**Homo sapiens CAAP1, Caspase activity and apoptosis inhibitor 1**

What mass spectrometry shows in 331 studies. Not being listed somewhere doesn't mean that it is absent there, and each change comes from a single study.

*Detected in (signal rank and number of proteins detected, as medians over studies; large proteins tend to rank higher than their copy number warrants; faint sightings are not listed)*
- RC-K8 cells: rank 2200 of 7800 (1 study)
- Huh7 cells (Homo sapiens with Zika virus): rank 1100 of 1800 (1 study)
- meibomian gland carcinoma cells: rank 1700 of 3800 (1 study)
- OCI-AML3 cells: rank 1500 of 2900 (1 study)
- HCT-15 cells: rank 2200 of 5900 (2 studies, 770 to 3700)
- OCI-Ly1 cells: rank 2600 of 7900 (1 study)
- iPSC-derived cardiomyocytes: rank 2800 of 8600 (2 studies, 1900 to 3600)
- T-ALL cells: rank 2600 of 7500 (1 study)
- lung: rank 2900 of 8800 (3 studies, 2700 to 5200)
- Flp-In 293 cells: rank 2800 of 7700 (1 study)
- VL-17A cells: rank 2500 of 6100 (1 study)
- MIA PaCa-2 cells: rank 2900 of 7700 (2 studies, 2300 to 3400)
- MAST109 cells: rank 3100 of 8700 (1 study)
- Kasumi-1 cells: rank 1900 of 3000 (1 study)
- cultured breast cell line: rank 2800 of 6900 (1 study)
- iPSC-derived retinal pigment epithelium: rank 3000 of 7600 (1 study)
- HEK293 Flp-In cells: rank 3100 of 8400 (1 study)
- naive pluripotent stem cells: rank 2200 of 4300 (1 study)
- pluripotent stem cells: rank 2600 of 5600 (1 study)
- A549-hACE2 cells (Homo sapiens with Severe acute respiratory syndrome coronavirus 2): rank 2900 of 6700 (1 study)
- imBMEP-A cells: rank 2100 of 3500 (1 study)
- embryonic stem cells: rank 3200 of 8100 (4 studies, 2800 to 3600)
- A549-hACE2 cells: rank 2900 of 6700 (1 study)
- LS1034 cells: rank 3100 of 7900 (1 study)
- colorectal cancer organoid cells: rank 1900 of 3000 (1 study)
- THP-1 cells: rank 2800 of 6100 (6 studies, 2200 to 3900)
- BeWo b30 cells: rank 2300 of 4000 (1 study)
- Mast97 cells: rank 3400 of 8700 (1 study)
- THP-1 macrophages: rank 2800 of 5600 (3 studies, 2600 to 4700)
- colorectal tumor: rank 3700 of 10000 (1 study)
- MOLT-4 cells: rank 2800 of 5600 (2 studies, 2600 to 2900)
- neurons: rank 2800 of 5800 (1 study)
- embryoid bodies: rank 2600 of 4700 (1 study)
- KCNR cells: rank 3500 of 8700 (1 study)
- iPSC-derived macrophages: rank 3600 of 9100 (1 study)
- SW1463 cells: rank 3500 of 8600 (1 study)
- HPAC cells: rank 3000 of 6100 (1 study)
- double-positive cells: rank 2900 of 5800 (1 study)
- AMO-1 cells: rank 2800 of 5300 (1 study)
- MEG-01 cells: rank 3300 of 7400 (1 study)
- pancreas: rank 3000 of 6200 (1 study)
- OVCAR-8 cells: rank 3100 of 6300 (2 studies, 1800 to 4400)
- mobilized peripheral blood CD34+ cells: rank 3600 of 8300 (1 study)
- NALM-6 cells: rank 3500 of 8100 (1 study)
- iPSC-derived neural cells: rank 3600 of 8300 (1 study)
- SNU-C5 cells: rank 3500 of 8000 (1 study)
- iPSC-derived neuronal cells: rank 3500 of 7600 (1 study)
- A375R cells: rank 3000 of 5600 (1 study)
- telencephalic organoids: rank 3100 of 5900 (1 study)
- SNU-C5 cells (Homo sapiens with Escherichia coli): rank 3800 of 9100 (1 study)
- GP2d cells: rank 3100 of 6200 (1 study)
- 22Rv1 cells: rank 3300 of 6700 (3 studies, 3100 to 3800)
- neural progenitor cells: rank 3400 of 7300 (3 studies, 2600 to 5100)
- pancreatic cancer cells: rank 3400 of 7000 (2 studies, 3100 to 3700)
- valve interstitial cells: rank 3600 of 7600 (1 study)
- bone marrow plasma cells: rank 3200 of 5900 (1 study)
- 1BR3-hTERT cells: rank 3500 of 7400 (1 study)
- HAP1 cells: rank 3500 of 7100 (8 studies, middle half 3100 to 3700)
- colon organoids: rank 3600 of 7500 (1 study)
- leukemic stem/progenitor cells: rank 3700 of 7800 (1 study)
- iPSC-derived cardiac cells: rank 3400 of 6800 (1 study)
- prostate cancer cells: rank 4100 of 9600 (1 study)
- A375 cells: rank 3600 of 7400 (6 studies, 1100 to 5000)
- SH-SY5Y cells: rank 3800 of 8000 (10 studies, middle half 3200 to 3900)
- foreskin fibroblasts: rank 4000 of 9000 (1 study)
- cancer cell lines: rank 3500 of 6900 (2 studies, 3300 to 3800)
- SaOS-2 cells: rank 3100 of 5400 (2 studies, 1900 to 4400)
- PSN1 cells: rank 4100 of 8900 (1 study)
- A549 cells: rank 3700 of 7400 (13 studies, middle half 3500 to 4300)
- iPSC-derived midbrain progenitor cells: rank 3500 of 6700 (1 study)
- head and neck squamous cell carcinoma tumor: rank 4200 of 9200 (1 study)
- NCI-H929 cells: rank 4000 of 8500 (1 study)
- U2OS cells: rank 3800 of 7600 (5 studies, 2600 to 5200)
- iPSC-derived astrocytes: rank 3400 of 6100 (2 studies, 2500 to 4300)
- HepG2 cells: rank 3900 of 7800 (12 studies, middle half 3500 to 4100)
- N/TERT-1 keratinocytes: rank 3600 of 6900 (1 study)
- AML cells: rank 3400 of 6000 (1 study)
- VCaP cells: rank 3500 of 6300 (2 studies, 2300 to 4700)
- MV4-11 cells: rank 3800 of 7400 (3 studies, 1300 to 6500)
- HEK293T cells: rank 3800 of 7400 (15 studies, middle half 3300 to 4900)
- MDA-MB-231 cells: rank 3700 of 7000 (7 studies, 2200 to 5800)
- iPSC-derived neurons: rank 3700 of 6900 (3 studies, 2900 to 4500)
- thoracic aorta: rank 3700 of 6800 (1 study)
- NCI-H2030 cells: rank 3600 of 6200 (1 study)
- BT-20 cells: rank 4100 of 8100 (1 study)
- HaCaT cells (Homo sapiens with Human alphaherpesvirus 1): rank 3400 of 5800 (1 study)
- ARPE-19 cells: rank 4100 of 8300 (1 study)
- LS180 cells: rank 4700 of 11000 (1 study)
- hTERT RPE-1 cells: rank 3900 of 7100 (3 studies, 770 to 4900)
- peripheral blood leukemia cells: rank 3500 of 5800 (1 study)
- NT2-D1 cells: rank 3200 of 4800 (1 study)
- KM12 cells: rank 3400 of 5500 (2 studies, 2900 to 3900)
- U1 cells (Homo sapiens with Human immunodeficiency virus 1): rank 3700 of 6400 (1 study)
- K562 cells: rank 4000 of 7300 (5 studies, 1200 to 4600)
- KYSE-270 cells: rank 4200 of 8300 (1 study)
- CD4+CCR6+ T cells: rank 3300 of 5000 (1 study)
- KBM-7 cells: rank 4000 of 7500 (1 study)
- SK-N-SH cells (Homo sapiens with Severe acute respiratory syndrome coronavirus 2): rank 3200 of 4600 (1 study)
- trophectoderm-like cells: rank 4300 of 8600 (1 study)
- LM2 cells: rank 4000 of 7400 (1 study)
- RKO cells: rank 3700 of 6300 (2 studies, 2600 to 4900)
- SW620 cells: rank 3900 of 6800 (3 studies, 3800 to 4300)
- HFFF-TERT fibroblasts (Homo sapiens with Human betaherpesvirus 5): rank 4200 of 7800 (1 study)
- Jurkat cells: rank 4100 of 7600 (6 studies, 3900 to 4900)
- cervical squamous cell carcinoma cells: rank 3800 of 6300 (1 study)
- ovarian tumor: rank 4100 of 7700 (2 studies, 4100 to 4200)
- HMy2.C1R cells: rank 4200 of 7700 (1 study)
- HEK293 cells: rank 4000 of 7100 (21 studies, middle half 3300 to 4500)
- TEX cells: rank 3900 of 6800 (1 study)
- MM.1S cells: rank 4200 of 7600 (2 studies, 4100 to 4200)
- 293T cells: rank 4100 of 7600 (1 study)
- 293T cells (Homo sapiens with Severe acute respiratory syndrome coronavirus 2): rank 4200 of 7600 (1 study)
- JJN-3 cells: rank 4400 of 8400 (1 study)
- A549 cells (Homo sapiens with Influenza A virus): rank 4500 of 8800 (2 studies, 4200 to 4800)
- lymphoma cell lines: rank 4600 of 9100 (1 study)
- medulloblastoma: rank 4200 of 7700 (2 studies, 4100 to 4300)
- HaCaT cells: rank 4200 of 7700 (2 studies, 3400 to 5000)
- medulloblastoma tumor: rank 4400 of 8300 (1 study)
- MCF7 and T47D cells: rank 4200 of 7400 (1 study)
- HCT116 cells: rank 4100 of 7100 (12 studies, middle half 3800 to 4700)
- Calu-3 cells (Homo sapiens with Severe acute respiratory syndrome coronavirus 2): rank 4200 of 7400 (1 study)
- A-498 cells: rank 4200 of 7400 (1 study)
- SU.86.86 cells: rank 4400 of 7900 (1 study)
- BE(2)-C cells: rank 4200 of 7400 (1 study)
- HT-29 cells: rank 4700 of 9100 (3 studies, 4200 to 5100)
- TIG-3 cells: rank 4000 of 6700 (1 study)
- CD4+ T cells: rank 4300 of 7700 (2 studies, 3400 to 5200)
- fibroblasts (Homo sapiens with Human betaherpesvirus 5): rank 4100 of 6900 (1 study)
- cancer-associated fibroblasts: rank 4000 of 6400 (1 study)
- A549-ACE2 cells: rank 3900 of 6300 (1 study)
- CD34+ hematopoietic stem/progenitor cells: rank 4100 of 7000 (1 study)
- urothelial cells: rank 4300 of 7500 (1 study)
- OV231 cells: rank 4300 of 7200 (1 study)
- SW480 cells: rank 4400 of 7700 (4 studies, 3200 to 4700)
- Huh7 cells: rank 4500 of 7900 (6 studies, 2900 to 5900)
- A549-ACE2 cells (Homo sapiens with Severe acute respiratory syndrome coronavirus 2): rank 4000 of 6300 (1 study)
- SK-MEL-2 cells: rank 4100 of 6600 (1 study)
- HEL92.1.7 cells: rank 3900 of 5800 (1 study)
- Panc 10.05 cells: rank 3800 of 5500 (1 study)
- gastric cancer cell lines: rank 4400 of 7500 (1 study)
- LNCaP cells: rank 4100 of 6400 (2 studies, 4000 to 4200)
- urothelial cells (Homo sapiens with BK polyomavirus): rank 4400 of 7500 (1 study)
- induced pluripotent stem cells: rank 4600 of 7900 (9 studies, middle half 4400 to 4700)
- SNU-423 cells: rank 4200 of 6600 (1 study)
- HMC3 cells: rank 4700 of 8100 (2 studies, 4500 to 4800)
- A2780 cells: rank 4400 of 7300 (1 study)
- tumor: rank 4100 of 6200 (1 study)
- MCF-7 cells: rank 4300 of 6900 (11 studies, middle half 3600 to 4800)
- OVCAR-3 cells: rank 4900 of 8700 (2 studies, 4600 to 5100)
- SK-MEL-28 cells: rank 5500 of 11000 (1 study)
- T47D cells: rank 4300 of 6900 (1 study)
- MCF10A cells: rank 4500 of 7300 (4 studies, 3700 to 5100)
- HT-1080 cells: rank 4900 of 8500 (2 studies, 4100 to 5600)
- Huh7 cells (Homo sapiens with Severe acute respiratory syndrome coronavirus 2): rank 4600 of 7600 (1 study)
- SK-N-BE(2) cells: rank 4600 of 7600 (1 study)
- mesenchymal stem cells: rank 4400 of 6900 (2 studies, 4300 to 4600)
- renal proximal tubular epithelial cells: rank 4600 of 7500 (1 study)
- jejunal enteroids: rank 4400 of 6700 (1 study)
- Hep3B2.1-7 cells: rank 4300 of 6600 (1 study)
- BT-549 cells: rank 4600 of 7200 (2 studies, 4200 to 5000)
- K029A cells: rank 4300 of 6300 (1 study)
- T-REx-293 cells: rank 5100 of 8900 (1 study)
- skin tumor: rank 4300 of 6500 (1 study)
- colon goblet cells: rank 4400 of 6800 (1 study)
- dermal microvascular endothelial cells: rank 4300 of 6500 (1 study)
- OCI-AML2 cells: rank 4200 of 6100 (1 study)
- neural stem cells: rank 5000 of 8400 (2 studies, 3700 to 6200)
- fibroblasts: rank 4700 of 7500 (2 studies, 4300 to 5100)
- U937 cells: rank 4500 of 6800 (2 studies, 3900 to 5000)
- PANC-1 cells: rank 4600 of 7200 (4 studies, 3200 to 5500)
- LP-1 cells: rank 4900 of 8100 (1 study)
- renal proximal tubular epithelial cells (Homo sapiens with BK polyomavirus): rank 4700 of 7500 (1 study)
- cerebral organoids: rank 4600 of 7200 (4 studies, 3400 to 5000)
- melanoma cells: rank 4700 of 7400 (1 study)
- OPM-2 cells: rank 5000 of 8100 (1 study)
- mammary xenograft tumor (Homo sapiens with Mus musculus): rank 5000 of 8100 (1 study)
- proximal tubular epithelial cells: rank 4400 of 6400 (1 study)
- SUM159PT cells: rank 4700 of 7200 (1 study)
- patient-derived tumoroids: rank 4500 of 6600 (1 study)
- MEL202 R625G-DEG cells: rank 5000 of 7900 (1 study)
- HFFF2 cells (Homo sapiens with Human betaherpesvirus 5): rank 4600 of 6800 (1 study)
- KM12SM cells: rank 4600 of 6700 (1 study)
- NCI-H1568 cells: rank 4800 of 7200 (1 study)
- induced neurons: rank 5100 of 8000 (2 studies, 3800 to 6300)
- H441 cells: rank 5000 of 7700 (2 studies, 4700 to 5400)
- DLD-1 cells: rank 5400 of 8900 (3 studies, 1700 to 5900)
- THP-1 macrophages (Homo sapiens with Vaccinia virus): rank 4900 of 7200 (1 study)
- GAMG cells: rank 5000 of 7400 (1 study)
- Calu-3 cells: rank 5000 of 7400 (1 study)
- fibroblasts (Homo sapiens with Murine respirovirus): rank 5100 of 7300 (1 study)
- HUVEC: rank 5500 of 8500 (3 studies, 4000 to 5600)
- COR-L24 cells: rank 5600 of 8500 (1 study)
- MDA-MB-468 cells: rank 6300 of 11000 (1 study)
- TT cells: rank 5600 of 8100 (1 study)
- kidney endothelial cells: rank 5700 of 8500 (1 study)
- lung endothelial cells: rank 5700 of 8500 (1 study)
- cultured cancer cells: rank 5700 of 8300 (1 study)
- brain endothelial cells: rank 5800 of 8500 (1 study)
- lentoid bodies: rank 5900 of 8700 (1 study)
- Merkel cell carcinoma xenograft tumor (Homo sapiens with Mus musculus): rank 6600 of 11000 (1 study)
- liver endothelial cells: rank 5900 of 8400 (1 study)
- cardiac endothelial cells: rank 5900 of 8400 (1 study)
- D283 Med cells: rank 6400 of 9600 (1 study)
- kidney tubular epithelial cells: rank 6300 of 9200 (1 study)
- 1321N1 cells: rank 7000 of 11000 (1 study)

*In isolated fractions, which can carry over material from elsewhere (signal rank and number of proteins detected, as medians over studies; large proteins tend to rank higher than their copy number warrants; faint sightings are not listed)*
- HEK293F cells, nucleus: rank 1100 of 5100 (1 study)

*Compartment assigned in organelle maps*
- nucleus: U2OS cells, NCI-H1568 cells, NCI-H2009 cells, Flp-In 293 cells, HEK293 cells, iNeurons, CFBE41o- cells

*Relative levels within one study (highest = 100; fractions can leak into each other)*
- haematopoietic and lymphoid cancer cell lines 100, bone cancer cell lines 93, prostate cancer cell lines 82, endometrium cancer cell lines 71, down to pleura cancer cell lines 26
- BT-549 cells 100, MCF7 cells 82, HCC1187 cells 80, SK-BR-3 cells 78, down to HCC70 cells 54
- MDA-MB-157 cells 100, MCF7 cells 80, CAL-51 cells 78, T47D cells 74, down to HCC38 cells 23
- A375 cells 100, RPMI-7951 cells 72, SK-MEL-1 cells 52, SH-4 cells 47, down to SK-MEL-3 cells 28
- KYSE-270 cells 100, SU.86.86 cells 87, COR-L24 cells 54, TT cells 43
- HEK293T cells 100, HCT116 cells 80, RPE1 cells 61, U2OS cells 46
- HepG2 cells 100, PLC/PRF/5 cells 95, HuH-6 cells 80, Huh7 cells 80, down to HuH-1 cells 27
- HPAC cells 100, Panc 10.05 cells 50, PANC-1 cells 45, MIA PaCa-2 cells 31, down to SW1990 cells 16
- HepG2 cells 100, PLC/PRF/5 cells 96, Huh-6 cells 81, Huh7 cells 80, down to HuH-1 cells 27
- fractions of neural stem cells: nucleus 100, whole 34, cytosol 19

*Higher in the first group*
- human A549 cells; NS1 G184R vs NS1 G184 virus (dsRNA-binding mutant, F103/M106 background): 1.7× (n=6)
- patient-derived GNS166 glioma stem cells cultured as adherent neural stem cell cultures; 5 µM FRB44 vs untreated: 1.7× (n=4)
- human HEK293T cells; chronic heat stress 39 °C for 4 days vs 37 °C, wild type: 1.6× (n=3)
- induced hepatocytes differentiated from human iPSCs in culture vs human induced pluripotent stem cells; induced hepatocytes vs iPSCs, both control: 1.6× (n=5)
- day-12 induced neurons derived from human H9 embryonic stem cells; ATG12 knockout vs wild type: 2.6× (n=3)
- human induced pluripotent stem cells 201B7 vs human dermal fibroblasts HDF1388 in culture; iPSC 201B7 vs parental dermal fibroblasts: 2× (n=3)
- human Ff-I01 iPSCs differentiated into hepatocyte-like cells in 2D culture; day 4 of differentiation vs day 0 iPSCs: 1.4× (n=2)
- human Ff-I01 iPSCs differentiated into hepatocyte-like cells in 2D culture; day 7 of differentiation vs day 0 iPSCs: 2.1× (n=3)
- human Ff-I01 iPSCs differentiated into hepatocyte-like cells in 2D culture; day 9 of differentiation vs day 0 iPSCs: 1.6× (n=3)
- human Ff-I01 iPSCs differentiated into hepatocyte-like cells in 2D culture; day 11 of differentiation vs day 0 iPSCs: 1.5× (n=3); this study has 2 more such comparisons
- human K029A melanoma cells; chronic BRAF-inhibitor resistant vs parental, both DMSO-treated: 1.5× (n=3)
- early-stage non-small cell lung cancer tumours; large cell neuroendocrine carcinoma vs adenocarcinoma: 1.4× (n=10)
- human PaTu-8902 pancreatic cancer cells; 5 uM brequinar (7 days) vs DMSO: 1.3× (n=3)

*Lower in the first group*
- human cerebral organoids derived from stem cells; day 120 vs day 0 of differentiation: 1.8× (n=4)
- human HCT116 colorectal cancer cells; BRG1 knockout after 8 months vs early time point: 1.4× (n=2)
- human HEK293T cells; MG132 vs DMSO in complete medium: 1.7× (n=4)
- human HEK293T cells; MG132 vs DMSO in cysteine-free medium: 2× (n=4)
- human Huh7 hepatoma cells; MERS-CoV infection (24 h) vs mock: 1.6× (n=3)
- human Huh7 cells; 10 µM DUBTAC A1 (48 h) vs DMSO: 1.7× (n=3)
- human hiPSC-derived Ngn2-induced neurons vs human hiPSCs; Ngn2-induced neurons (18 days) vs hiPSCs: 2× (n=2)
- H9 human embryonic stem cells differentiating into induced neurons by NGN2 induction; day 1 vs day 0 of neuronal differentiation: 1.6× (n=2)
- H9 human embryonic stem cells differentiating into induced neurons by NGN2 induction; day 2 vs day 0 of neuronal differentiation: 1.6× (n=2)
- H9 human embryonic stem cells differentiating into induced neurons by NGN2 induction; day 4 vs day 0 of neuronal differentiation: 1.5× (n=2)
- H9 human embryonic stem cells differentiating into induced neurons by NGN2 induction; day 6 vs day 0 of neuronal differentiation: 1.6× (n=2); this study has 3 more such comparisons
- human iPSC-derived cells carrying doxycycline-inducible NGN2, cultured feeder-free; day 7 of neuronal induction vs undifferentiated iPSCs: 2.4× (n=3)
- human iPSC-derived cells carrying doxycycline-inducible NGN2, cultured feeder-free; day 14 of neuronal induction vs undifferentiated iPSCs: 2.1× (n=3)
- human iPSC-derived cardiomyocytes; day 60 vs day 5 of maturation, wild type: 6.4× (n=3)
- human iPSC-derived cardiomyocytes; day 60 vs day 5 of maturation, cTnC D65A mutant: 4.8× (n=3)
- human iPSC-derived endothelial cells vs human induced pluripotent stem cells; iPSC-derived endothelial cells (day 21) vs undifferentiated iPSCs: 2.4× (n=3)
- human induced pluripotent stem cells differentiated into keratinocytes in culture; day 17 of differentiation vs day 0: 1.6× (n=5)
- human KOLF2.1J iPSCs differentiated into neurons in culture; day 14 of neuronal differentiation vs undifferentiated iPSCs: 1.8× (n=5)
- human KOLF2.1J iPSCs differentiated into neurons in culture; day 21 of neuronal differentiation vs undifferentiated iPSCs: 2.1× (n=5)
- human KOLF2.1J iPSCs differentiated into neurons in culture; day 28 of neuronal differentiation vs undifferentiated iPSCs: 2.2× (n=5)
- human iPSC-derived (KOLF2.1J) neurons differentiated for 21 days; H1N1 (MOI 5, 5 days) vs mock infection: 1.6× (n=3)
- human OVCAR3 ovarian cancer cells; wheldone (1 µM, 24 h) vs DMSO: 1.7× (n=3)
- human PC3 prostate cancer cells vs human RWPE-1 benign prostate epithelial cells; PC3 prostate cancer cells vs benign RWPE-1 cells, both in MEM: 1.8× (n=3)
- human ReNcell neural stem cells differentiated into neurons; day 18 vs day 0 of neuronal induction, 3D culture: 1.4× (n=2)
- human WI-38 fibroblast cells; aging vs control: 1.4×

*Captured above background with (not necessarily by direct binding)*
- BioID streptavidin pull-downs of BirA*-ARGLU1 from human Flp-In T-REx 293 cells vs streptavidin pull-downs of BirA* control from human Flp-In T-REx 293 cells; BirA*-ARGLU1 pull-down vs BirA* alone, both vehicle-treated: 130× (n=2)
- streptavidin BioID pull-downs from human HEK293 T-REx Flp-In cells; BirA*-ALKBH5 pull-down vs BirA* alone: 2.4× (n=3)
- chromatin immunoprecipitates from doxycycline-induced human H9-TCF7L1 embryonic stem cells; anti-FLAG (FLAG-TCF7L1) pull-down vs IgG control: quantified only in FLAG-TCF7L1 (n=3)
- streptavidin pull-downs of biotinylated proteins from human HEK293 Flp-In T-REx cells expressing FLAG-TurboID constructs; full-length RNPS1-TurboID vs NLS-TurboID control: quantified only in RNPS1 full-length (n=4)
- streptavidin pull-downs from human HEK293 cells; BirA*Flag-tLT330 pull-down vs BirA*Flag alone: 2.9× (n=3)
- streptavidin pull-downs from human HEK293 cells; tLT330-BirA*Flag pull-down vs BirA*Flag alone: 3.4× (n=3)
- streptavidin pull-downs from human HEK 293-FT cells; BirA-PABPN1 pull-down vs mock, both with non-targeting siRNA: quantified only in PABPN1 siNT (n=2)
- BioID streptavidin pull-downs from human HEK293T cells; TRMT112-BirA* pull-down vs eGFP-BirA*: 2.7× (n=5)
- immunoprecipitates from human HEK293T cells; GFP-SPP anti-GFP pull-down vs GFP alone anti-GFP pull-down: quantified only in anti-GFP, GFP-SPP (n=3)

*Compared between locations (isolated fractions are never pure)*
- extracellular vesicles isolated by density gradient from postmortem brain tissue of individuals with Alzheimer's disease; density fraction 7 (mitochondria-enriched EVs) vs fraction 4 (endo-lysosomal-enriched EVs): 2.3× higher (n=8)
- extracellular vesicles isolated by density gradient from postmortem brain tissue of individuals with Alzheimer's disease; density fraction 8 vs fraction 1: 3× higher (n=5)
- Homo sapiens CD4+ T cells; nucleus vs cytosol, resting cells: 6.1× higher (n=3)
- Homo sapiens HEK293F cells; nuclear fraction vs cytoplasmic fraction: quantified only in nucleus input (n=4)
- Homo sapiens; HepG2 cells vs PH5CH hepatocytes: 1.7× higher (n=3)
- human neural stem cells; nucleus vs whole cell input: 2.9× higher (n=4)
- human neural stem cells; nucleus vs cytosol: 5.4× higher (n=4)

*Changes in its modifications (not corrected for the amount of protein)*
- K176 acetylation (Q9H8G2): human HAP1 cells; HDAC3 knockout with catalytically inactive HDAC3 vs wild type: 1.6× higher (n=3)
- S203 phosphorylation (Q9H8G2): human RPE-1 retinal pigment epithelial cells; kinase-dead DYRK1A(K188R)-SFB vs wild-type DYRK1A-SFB overexpression: 1.4× lower (n=4)
- S217 phosphorylation (Q9H8G2): human DLD-1 cells; 10% serum (10 min) vs untreated: 3.3× lower (n=4)
- S312 phosphorylation (Q9H8G2): human OVCAR5 ovarian cancer cells; cisplatin for 24 h vs untreated, V5 control cells: 1.9× lower (n=4)
- S312 phosphorylation (Q9H8G2): human OVCAR5 ovarian cancer cells; cisplatin for 24 h vs untreated, V5-CT45 cells: 2.7× lower (n=4)
- S312 phosphorylation (Q9H8G2): differentiated human SGBS adipocytes at day 12; 2 µM rosiglitazone vs solvent control: 12× higher (n=4)
- S89 phosphorylation (Q9H8G2): human BL-2 Burkitt lymphoma cells; 30 min anti-IgM stimulation vs unstimulated, both with DMSO solvent: 2.2× higher (n=2)
- S89 phosphorylation (Q9H8G2): human HCT116 cells; Salmonella infection (30 min) vs uninfected: 2.5× higher (n=3)
- S89 phosphorylation (Q9H8G2): human HCT116 cells; Salmonella infection (2 h) vs uninfected: 2.4× higher (n=3)
- S89 phosphorylation (Q9H8G2): human retinal pigment epithelial cells; okadaic acid vs untreated: 1.7× lower (n=3)
- S94 phosphorylation (Q9H8G2): human OVCAR5 ovarian cancer cells; cisplatin for 24 h vs untreated, V5-CT45 cells: quantified only in CT45 cisplatin 24h (n=4)
- T90 phosphorylation (Q9H8G2): human ML-1 cells; 10% serum (10 min) vs untreated: 7.4× higher (n=4)